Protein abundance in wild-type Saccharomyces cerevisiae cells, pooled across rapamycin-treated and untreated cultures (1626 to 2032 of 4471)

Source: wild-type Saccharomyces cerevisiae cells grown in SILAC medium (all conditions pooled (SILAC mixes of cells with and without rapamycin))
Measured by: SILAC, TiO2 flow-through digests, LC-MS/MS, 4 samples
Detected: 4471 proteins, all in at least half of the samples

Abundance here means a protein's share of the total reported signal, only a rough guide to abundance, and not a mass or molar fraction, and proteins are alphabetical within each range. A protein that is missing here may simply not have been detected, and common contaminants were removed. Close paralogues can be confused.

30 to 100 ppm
gene	protein
AAC1	ADP,ATP carrier protein 1
AAT1	Aspartate aminotransferase, mitochondrial
ABZ1	Aminodeoxychorismate synthase
ABZ2	Aminodeoxychorismate lyase
AIM2	Protein AIM2
AIM21	Altered inheritance of mitochondria protein 21
AIM41	Altered inheritance of mitochondria protein 41, mitochondrial
AIM7	Protein AIM7
ALD2	Aldehyde dehydrogenase [NAD(P)+] 1
ALE1	Lysophospholipid acyltransferase
ALG11	GDP-Man:Man(3)GlcNAc(2)-PP-Dol alpha-1,2-mannosyltransferase
ALG12	Dol-P-Man:Man(7)GlcNAc(2)-PP-Dol alpha-1,6-mannosyltransferase
ALG2	Alpha-1,3/1,6-mannosyltransferase ALG2
ANP1	Mannan polymerase II complex ANP1 subunit
APS1	AP-1 complex subunit sigma-1
ARG3	Ornithine carbamoyltransferase
ARH1	Probable NADPH:adrenodoxin oxidoreductase, mitochondrial
ASF1	Histone chaperone ASF1
ATG19	Autophagy-related protein 19
ATG27	Autophagy-related protein 27
ATG42	Vacuolar serine-type carboxypeptidase ATG42
ATP15	ATP synthase subunit epsilon, mitochondrial
ATP18	ATP synthase subunit J, mitochondrial
BAP2	Leu/Val/Ile amino-acid permease
BIK1	Nuclear fusion protein BIK1
BIO4	Dethiobiotin synthetase
BNA7	Kynurenine formamidase
BNI5	Bud neck protein 5
BOS1	Protein transport protein BOS1
BUD14	Bud site selection protein 14
BUD3	Bud site selection protein 3
CAT2	Carnitine O-acetyltransferase, mitochondrial
CBP3	Protein CBP3, mitochondrial
CDC1	Cell division control protein 1
CDC14	Tyrosine-protein phosphatase CDC14
CDC31	Cell division control protein 31
CDC42	Cell division control protein 42
CEG1	mRNA-capping enzyme subunit alpha
CKB1	Casein kinase II subunit beta
CMS1	Protein CMS1
CNA1	Serine/threonine-protein phosphatase 2B catalytic subunit A1
CNB1	Calcineurin subunit B
COQ11	MIOREX complex component 2
CSL4	Exosome complex component CSL4
CTT1	Catalase T
CUE1	Coupling of ubiquitin conjugation to ER degradation protein 1
CYT1	Cytochrome c1, heme protein, mitochondrial
DAD3	DASH complex subunit DAD3
DAS2	Putative uridine kinase DAS2
DDI1	DNA damage-inducible protein 1
DDP1	Diphosphoinositol polyphosphate phosphohydrolase DDP1
DET1	Broad-range acid phosphatase DET1
DFG5	Mannan endo-1,6-alpha-mannosidase DFG5
DNF2	Phospholipid-transporting ATPase DNF2
DPH2	2-(3-amino-3-carboxypropyl)histidine synthase subunit 2
DYN1	Dynein heavy chain, cytoplasmic
ECM32	Putative ATP-dependent RNA helicase ECM32
ECM38	Glutathione hydrolase proenzyme
ELP6	Elongator complex protein 6
ENT5	Epsin-5
ERG25	C-4 methylsterol oxidase ERG25
ERG8	Phosphomevalonate kinase
ERJ5	ER-localized J domain-containing protein 5
ERV1	Mitochondrial FAD-linked sulfhydryl oxidase ERV1
ESF2	Pre-rRNA-processing protein ESF2
EXG2	Glucan 1,3-beta-glucosidase 2
FAR8	Factor arrest protein 8
FCF2	rRNA-processing protein FCF2
FCP1	RNA polymerase II subunit A C-terminal domain phosphatase
FET5	Iron transport multicopper oxidase FET5
FMN1	Riboflavin kinase
FMP27	Protein FMP27, mitochondrial
FMP41	Oxaloacetate tautomerase FMP41, mitochondrial
FUN30	ATP-dependent helicase FUN30
GAL83	SNF1 protein kinase subunit beta-3
GCD10	tRNA (adenine(58)-N(1))-methyltransferase non-catalytic subunit TRM6
GCG1	Glutathione-specific gamma-glutamylcyclotransferase
GCN2	eIF-2-alpha kinase GCN2
GLC3	1,4-alpha-glucan-branching enzyme
GLC8	Protein GLC8
GLE2	mRNA export factor GLE2
GPI17	GPI transamidase component GPI17
GPM3	Phosphoglycerate mutase 3
GPT2	Glycerol-3-phosphate O-acyltransferase 2
GSH1	Glutamate--cysteine ligase
GYL1	Probable GTPase-activating protein GYL1
HAT2	Histone acetyltransferase type B subunit 2
HDA1	Histone deacetylase HDA1
HEH2	Inner nuclear membrane protein HEH2
HEL2	E3 ubiquitin-protein ligase HEL2
HIS6	1-(5-phosphoribosyl)-5-[(5-phosphoribosylamino)methylideneamino] imidazole-4-carboxamide isomerase
HMG1	3-hydroxy-3-methylglutaryl-coenzyme A reductase 1
HOS3	Histone deacetylase HOS3
HRB1	Serine/arginine (SR)-type shuttling mRNA binding protein HRB1
HRD3	ERAD-associated E3 ubiquitin-protein ligase component HRD3
HRR25	Casein kinase I homolog HRR25
IAH1	Isoamyl acetate-hydrolyzing esterase
IDP3	Isocitrate dehydrogenase [NADP]
IMG1	Large ribosomal subunit protein bL19m
IMP3	U3 small nucleolar ribonucleoprotein protein IMP3
INH1	F(1)-ATPase inhibitor IF(1), mitochondrial
IRC20	Uncharacterized ATP-dependent helicase IRC20
JNM1	Nuclear migration protein JNM1
KIN1	Serine/threonine protein kinase KIN1
KRE5	Killer toxin-resistance protein 5
KTI12	Protein KTI12
KTR6	Mannosyltransferase KTR6
LAS17	Proline-rich protein LAS17
LCB4	Sphingoid long chain base kinase 4
LCP5	U3 small nucleolar ribonucleoprotein protein LCP5
LEC1	PX domain-containing protein LEC1
LEM3	Phospholipid-transporting ATPase accessory subunit LEM3
LEO1	RNA polymerase-associated protein LEO1
LNP1	Endoplasmic reticulum junction formation protein lunapark
LST8	Target of rapamycin complex subunit LST8
LTV1	Protein LTV1
LYP1	Lysine-specific permease
MAD1	Spindle assembly checkpoint component MAD1
MAM3	Protein MAM3
MCD1	Sister chromatid cohesion protein 1
MCD4	GPI ethanolamine phosphate transferase 1
MCM2	DNA replication licensing factor MCM2
MCM7	DNA replication licensing factor MCM7
MDL1	ATP-dependent permease MDL1, mitochondrial
MIC10	MICOS complex subunit MIC10
MLC2	Myosin light chain 2
MNR2	Manganese resistance protein MNR2
MPM1	Mitochondrial peculiar membrane protein 1
MRPL1	Large ribosomal subunit protein uL1m
MRPL19	Large ribosomal subunit protein uL11m
MRPL8	Large ribosomal subunit protein bL17m
MRPS28	Small ribosomal subunit protein uS15m
MRPS8	Small ribosomal subunit protein uS8m
MSC6	Meiotic sister-chromatid recombination protein 6, mitochondrial
MTO1	Mitochondrial translation optimization protein 1
MYO4	Myosin-4
NAT5	N-alpha-acetyltransferase NAT5
NBA1	Protein NBA1
NCB2	Negative cofactor 2 complex subunit beta
NEO1	Phospholipid-transporting ATPase NEO1
NGL2	RNA exonuclease NGL2
NNR1	NAD(P)H-hydrate epimerase
NOB1	20S-pre-rRNA D-site endonuclease NOB1
NOC3	Nucleolar complex-associated protein 3
NOP15	Ribosome biogenesis protein 15
NOP9	Nucleolar protein 9
NPY1	NAD-capped RNA hydrolase NPY1
NTE1	Lysophospholipase NTE1
NUC1	Mitochondrial nuclease
NUP116	Nucleoporin NUP116/NSP116
NUP120	Nucleoporin NUP120
NUP84	Nucleoporin NUP84
OCH1	Initiation-specific alpha-1,6-mannosyltransferase
OPI10	Protein OPI10
OSH3	Oxysterol-binding protein homolog 3
OST3	Dolichyl-diphosphooligosaccharide--protein glycosyltransferase subunit 3
PAM1	Protein PAM1
PAM16	Mitochondrial import inner membrane translocase subunit TIM16
PAN6	Pantoate--beta-alanine ligase
PAP2	Poly(A) RNA polymerase protein 2
PAR32	Protein PAR32
PBP4	Protein PBP4
PDP3	NuA3 HAT complex component PDP3
PEX14	Peroxisomal membrane protein PEX14
PFD1	Prefoldin subunit 1
PMC1	Calcium-transporting ATPase 2
PNP1	Purine nucleoside phosphorylase
PPM1	Leucine carboxyl methyltransferase 1
PRP19	Pre-mRNA-processing factor 19
PRS2	Ribose-phosphate pyrophosphokinase 2
PSK1	Serine/threonine-protein kinase PSK1
PSK2	Serine/threonine-protein kinase PSK2
PTC5	[Pyruvate dehydrogenase [acetyl-transferring]]-phosphatase 1, mitochondrial
PTH2	Peptidyl-tRNA hydrolase 2
PTK2	Serine/threonine-protein kinase PTK2/STK2
QCR10	Cytochrome b-c1 complex subunit 10, mitochondrial
RCL1	rRNA processing protein RCL1
RDH54	DNA repair and recombination protein RDH54
RER1	Protein RER1
RFA2	Replication factor A protein 2
RFA3	Replication factor A protein 3
RFC5	Replication factor C subunit 5
RIB5	Riboflavin synthase
RIM20	pH-response regulator protein palA/RIM20
RIX1	Pre-rRNA-processing protein RIX1
RKR1	E3 ubiquitin-protein ligase listerin
RNA15	mRNA 3'-end-processing protein RNA15
RNH70	RNA exonuclease 1
ROM2	RHO1 GDP-GTP exchange protein 2
RPA12	DNA-directed RNA polymerase I subunit RPA12
RPB7	DNA-directed RNA polymerase II subunit RPB7
RPC34	DNA-directed RNA polymerase III subunit RPC6
RPC37	DNA-directed RNA polymerase III subunit RPC5
RRP4	Exosome complex component RRP4
RRP45	Exosome complex component RRP45
RRS1	Regulator of ribosome biosynthesis
RSA1	Ribosome assembly 1 protein
RSA4	Ribosome assembly protein 4
RSC2	Chromatin structure-remodeling complex subunit RSC2
RSC9	Chromatin structure-remodeling complex subunit RSC9
RSE1	Pre-mRNA-splicing factor RSE1
RSM19	Small ribosomal subunit protein uS19m
RSM25	Small ribosomal subunit protein mS23
RTT106	Histone chaperone RTT106
SAM50	Sorting assembly machinery 50 kDa subunit
SEC10	Exocyst complex component SEC10
SEC2	Rab guanine nucleotide exchange factor SEC2
SEC3	Exocyst complex component SEC3
SEC62	Translocation protein SEC62
SED4	Putative guanine nucleotide-exchange factor SED4
SEG1	Eisosome protein SEG1
SET3	SET domain-containing protein 3
SFB2	SED5-binding protein 2
SFH5	Phosphatidylinositol transfer protein SFH5
SHE3	SWI5-dependent HO expression protein 3
SHE4	SWI5-dependent HO expression protein 4
SIP2	SNF1 protein kinase subunit beta-2
SIT4	Serine/threonine-protein phosphatase PP1-1
SLF1	Protein SLF1
SLH1	RQC trigger complex helicase SLH1
SLX9	Ribosome biogenesis protein SLX9
SMB1	Small nuclear ribonucleoprotein-associated protein B
SMC1	Structural maintenance of chromosomes protein 1
SMI1	Cell wall assembly regulator SMI1
SMM1	tRNA-dihydrouridine(20) synthase [NAD(P)+]
SMY2	Protein SMY2
SNC2	Synaptobrevin homolog 2
SNF12	Transcription regulatory protein SNF12
SNU114	Pre-mRNA-splicing factor SNU114
SNX3	Sorting nexin-3
SNX4	Sorting nexin-4
SNZ1	Pyridoxal 5'-phosphate synthase subunit SNZ1
SPE1	Ornithine decarboxylase
SRO7	Lethal(2) giant larvae protein homolog SRO7
SRP101	Signal recognition particle receptor subunit alpha homolog
SSN3	Meiotic mRNA stability protein kinase SSN3
SST2	Protein SST2
STE20	Serine/threonine-protein kinase STE20
STE4	Guanine nucleotide-binding protein subunit beta
STU1	Protein STU1
STV1	V-type proton ATPase subunit a, Golgi isoform
SUR7	Protein SUR7
SWI1	SWI/SNF chromatin-remodeling complex subunit SWI1
SWI6	Regulatory protein SWI6
TAE1	Alpha N-terminal protein methyltransferase 1
TAF2	Transcription initiation factor TFIID subunit 2
TAF6	SAGA complex/transcription factor TFIID complex subunit TAF6
TDA10	Probable ATP-dependent kinase TDA10
TED1	Protein TED1
TFC7	Transcription factor tau 55 kDa subunit
TIM13	Mitochondrial import inner membrane translocase subunit TIM13
TMA16	Translation machinery-associated protein 16
TOA2	Transcription initiation factor IIA subunit 2
TOH1	Probable circularly permuted 1,3-beta-glucanase YJL171C
TOM6	Mitochondrial import receptor subunit TOM6
TOR2	Serine/threonine-protein kinase TOR2
TRM11	tRNA (guanine(10)-N(2))-methyltransferase
TRM5	tRNA (guanine(37)-N(1))-methyltransferase
TRP4	Anthranilate phosphoribosyltransferase
TRX3	Thioredoxin-3, mitochondrial
TUB4	Tubulin gamma chain
UBA2	Ubiquitin-activating enzyme E1-like
UBC12	NEDD8-conjugating enzyme UBC12
UBC4	Ubiquitin-conjugating enzyme E2 4
UBC6	Ubiquitin-conjugating enzyme E2 6
UBC7	Ubiquitin-conjugating enzyme E2 7
UBC9	SUMO-conjugating enzyme UBC9
UBP14	Ubiquitin carboxyl-terminal hydrolase 14
UBX4	UBX domain-containing protein 4
UTP6	U3 small nucleolar RNA-associated protein 6
UTR4	Enolase-phosphatase E1
VAN1	Mannan polymerase I complex VAN1 subunit
VBA4	Vacuolar basic amino acid transporter 4
VHR1	Transcription factor VHR1
VPS24	Vacuolar protein-sorting-associated protein 24
VPS29	Vacuolar protein sorting-associated protein 29
VPS45	Vacuolar protein sorting-associated protein 45
VTC3	Vacuolar transporter chaperone 3 complex subunit 3
YBL055C	Deoxyribonuclease Tat-D
YBR137W	UPF0303 protein YBR137W
YCH1	CDC25-like phosphatase YCH1
YCK2	Casein kinase I homolog 2
YCR090C	UPF0587 protein YCR090C
YDR061W	Uncharacterized ABC transporter ATP-binding protein YDR061W
YDR248C	Probable gluconokinase
YER010C	4-hydroxy-4-methyl-2-oxoglutarate aldolase
YFR016C	Uncharacterized protein YFR016C
YGR111W	Uncharacterized protein YGR111W
YGR117C	Uncharacterized protein YGR117C
YGR250C	Uncharacterized RNA-binding protein YGR250C
YHR097C	Uncharacterized protein YHR097C
YIF1	Protein transport protein YIF1
YIL108W	Putative zinc metalloproteinase YIL108W
YIP5	Protein YIP5
YJL070C	Inactive deaminase YJL070C
YJL133C-A	Uncharacterized protein YJL133C-A
YKR070W	Mitochondrial hydrolase YKR070W
YLR173W	Putative uncharacterized protein YLR173W
YML079W	Uncharacterized protein YML079W
YML082W	Putative cystathionine gamma-synthase YML082W
YMR31	Alpha-ketoglutarate dehydrogenase subunit 4, mitochondrial
YOR389W	Uncharacterized protein YOR389W
YOX1	Homeobox protein YOX1
YPD1	Phosphorelay intermediate protein YPD1
YPK9	Vacuolar cation-transporting ATPase YPK9
YPL067C	Uncharacterized protein YPL067C
YPL245W	Uncharacterized protein YPL245W
YPR010C-A	UPF0495 protein YPR010C-A
YPR114W	Uncharacterized TLC domain-containing protein YPR114W

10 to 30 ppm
gene	protein name
ACL4	Assembly chaperone of RPL4
APL1	AP-2 complex subunit beta
APL4	AP-1 complex subunit gamma-1
APS3	AP-3 complex subunit sigma
ATP16	ATP synthase subunit delta, mitochondrial
ATP19	ATP synthase subunit K, mitochondrial
BNA4	Kynurenine 3-monooxygenase
BUD20	Bud site selection protein 20
BUD6	Bud site selection protein 6
CBP6	Cytochrome B pre-mRNA-processing protein 6
CCC1	Protein CCC1
CGI121	EKC/KEOPS complex subunit CGI121
COQ1	Hexaprenyl pyrophosphate synthase, mitochondrial
COX13	Cytochrome c oxidase subunit 13, mitochondrial
CPT1	Cholinephosphotransferase 1
CWH43	Protein CWH43
DBF2	Cell cycle protein kinase DBF2
DBP7	ATP-dependent RNA helicase DBP7
DOM34	Protein DOM34
EDC3	Enhancer of mRNA-decapping protein 3
EMC5	ER membrane protein complex subunit 5
ESC1	Silent chromatin protein ESC1
FAA3	Long-chain-fatty-acid--CoA ligase 3
FAP7	Adenylate kinase isoenzyme 6 homolog FAP7
FCY2	Purine-cytosine permease FCY2
FDC1	Ferulic acid decarboxylase 1
FLC2	Flavin carrier protein 2
FMP32	Protein FMP32, mitochondrial
GET1	Golgi to ER traffic protein 1
GIP3	GLC7-interacting protein 3
GPA2	Guanine nucleotide-binding protein alpha-2 subunit
GTB1	Glucosidase 2 subunit beta
GTS1	Protein GTS1
ISC1	Inositol phosphosphingolipids phospholipase C
JSN1	Protein JSN1
LIP5	Lipoyl synthase, mitochondrial
LOA1	Lysophosphatidic acid:oleoyl-CoA acyltransferase 1
LRP1	Exosome complex protein LRP1
MDG1	Signal transduction protein MDG1
MET3	Sulfate adenylyltransferase
MIC19	MICOS complex subunit MIC19
MRP51	Small ribosomal subunit protein bS1m
MRPS35	Small ribosomal subunit protein mS45
MSF1	Phenylalanine--tRNA ligase, mitochondrial
NMA1	Nicotinamide/nicotinic acid mononucleotide adenylyltransferase 1
NUP100	Nucleoporin NUP100/NSP100
OAC1	Mitochondrial oxaloacetate transport protein
OPI1	Transcriptional repressor OPI1
PAL1	Protein PAL1
PDR12	ATP-dependent permease PDR12
PEP5	E3 ubiquitin-protein ligase PEP5
PET10	Protein PET10
PMT3	Dolichyl-phosphate-mannose--protein mannosyltransferase 3
POL3	DNA polymerase delta catalytic subunit
PPA2	Inorganic pyrophosphatase, mitochondrial
PPZ1	Serine/threonine-protein phosphatase PP-Z1
PSP1	Protein PSP1
PXR1	Protein PXR1
QDR2	Quinidine resistance protein 2
RPL36A	Large ribosomal subunit protein eL36A
RQC1	Ribosome quality control complex subunit 1
RRP1	Ribosomal RNA-processing protein 1
RRP14	Ribosomal RNA-processing protein 14
RSR1	Ras-related protein RSR1
SAP155	SIT4-associating protein SAP155
SAP190	SIT4-associating protein SAP190
SCP1	Transgelin
SEC22	Protein transport protein SEC22
SEN54	tRNA-splicing endonuclease subunit SEN54
SIS2	Phosphopantothenoylcysteine decarboxylase subunit SIS2
SLK19	Kinetochore protein SLK19
SPE2	S-adenosylmethionine decarboxylase proenzyme
SPT15	TATA-box-binding protein
SPT8	SAGA complex subunit SPT8
SRY1	L-threo-3-hydroxyaspartate ammonia-lyase
STU2	Protein STU2
SUA7	Transcription initiation factor IIB
SUC2	Invertase 2
TAT1	Valine/tyrosine/tryptophan amino-acid permease 1
TBF1	Protein TBF1
TFA2	Transcription initiation factor IIE subunit beta
TFB3	RNA polymerase II transcription factor B subunit 3
TIM54	Mitochondrial import inner membrane translocase subunit TIM54
TRM2	tRNA (uracil(54)-C(5))-methyltransferase
TRM44	tRNA (uracil-O(2)-)-methyltransferase
TVP23	Golgi apparatus membrane protein TVP23
TYR1	Prephenate dehydrogenase [NADP(+)]
UBA4	Adenylyltransferase and sulfurtransferase UBA4
UBP10	Ubiquitin carboxyl-terminal hydrolase 10
VHT1	Vitamin H transporter
WHI2	Growth regulation protein
WWM1	WW domain-containing protein WWM1
YDR391C	Uncharacterized protein YDR391C
YGK1	5'-deoxynucleotidase YGK1
YGR266W	Uncharacterized protein YGR266W
YKL100C	Probable intramembrane protease YKL100C
YPR063C	Uncharacterized protein YPR063C
ZNG1	Zinc-regulated GTPase metalloprotein activator 1